Polar metabolites in mouse (C57BL/6) cerebrospinal fluid measured by HILIC LC-MS

Cerebrospinal fluid was drawn from the cisterna magna of C57BL/6 mice and extracted with several buffers, including a methanol buffer containing ammonium acetate and sodium ascorbate. The ascorbate acts as an antioxidant to limit oxidation of redox-sensitive metabolites such as glutathione during sample preparation. The aim was to develop a way to measure redox-reactive small molecules from very small volumes of biofluid.

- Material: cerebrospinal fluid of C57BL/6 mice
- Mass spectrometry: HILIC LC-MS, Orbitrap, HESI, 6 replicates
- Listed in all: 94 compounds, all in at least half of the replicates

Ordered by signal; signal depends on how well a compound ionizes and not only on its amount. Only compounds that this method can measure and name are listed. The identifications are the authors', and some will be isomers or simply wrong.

1. Glutamine
2. Lactic acid
3. Creatine
4. 2-Hydroxyglutaric acid
5. Itaconic acid
6. Arginine
7. Histidine
8. Glyceric acid
9. Pantothenic acid
10. Carnitine
11. Lysine
12. 2-Oxoglutaric acid
13. Creatinine
14. Nicotinamide
15. Adenosine
16. Threonine
17. Hypoxanthine
18. Citric acid
19. Alanine
20. Phenylalanine
21. Methionine
22. Betaine
23. Citrulline
24. Tyrosine
25. Carnosine
26. Glycerophosphocholine
27. Pyruvic acid
28. CAR 2:0
29. cis-Aconitic acid
30. Taurine
31. Succinic acid
32. N-Acetylglutamine
33. Malic acid
34. Tryptophan
35. Glucose
36. Cytidine
37. Urocanic acid
38. Phosphocholine
39. Uric acid
40. Phosphocreatine
41. Leucine
42. 2-Aminoadipic acid
43. Serine
44. Valine
45. Saccharopine
46. 3-Hydroxybutyric acid
47. dTTP
48. Proline
49. Acetoacetic acid
50. 2-Hydroxybutyric acid
51. Pseudouridine
52. 3-Methyl-2-oxovaleric acid
53. Argininosuccinic acid
54. 3-Methyl-2-oxobutanoic acid
55. Methionine sulfoxide
56. Uracil
57. Isoleucine
58. Glutathione
59. N2-Acetyllysine
60. Hydroxyproline or 5-Aminolevulinic acid
61. Inosine
62. Asymmetric dimethylarginine
63. S-Adenosylmethionine
64. N-Acetylserine
65. Adenine
66. Asparagine
67. Lipoic acid
68. Xanthine
69. Ornithine
70. Guanine
71. Glycerol 3-phosphate
72. Phosphoethanolamine
73. Glutamic acid
74. Pyridoxal
75. Homocitrulline
76. Glutathione disulfide
77. Deoxycytidine
78. Orotic acid
79. CAR 4:0
80. Anserine
81. Cystine
82. CAR 3:0
83. Uridine
84. gamma-Glutamylalanine
85. Guanosine
86. N-Acetylaspartic acid
87. Guanidoacetic acid
88. N-Formylmethionine
89. 3-Phosphoglyceric acid
90. Glycine
91. Glucose 6-phosphate
92. 3-Ureidopropionic acid
93. Thymidine
94. Hexose phosphate

Glutamine, lactate and creatine lead the list, which fits the known makeup of cerebrospinal fluid, where glutamine is among the most plentiful amino acids and lactate is a main product of brain glycolysis. Signal intensity also depends on how well each compound ionizes, so glucose sits far lower than its true concentration in this fluid would suggest. Any ascorbate in the sample cannot be told apart from the ascorbate added during extraction.